**Mus musculus Proepiregulin (Ereg)**

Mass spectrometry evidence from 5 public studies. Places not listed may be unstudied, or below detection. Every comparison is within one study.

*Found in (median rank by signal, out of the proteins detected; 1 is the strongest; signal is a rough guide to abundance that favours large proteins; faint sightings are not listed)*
embryonic fibroblasts; no. 5000 of 8200 (3 studies, 3000 to 5600)
NIH-3T3 cells; no. 4700 of 6800 (1 study)

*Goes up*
treated vs untreated — proximal colon of mice — 7.4-fold (n=8)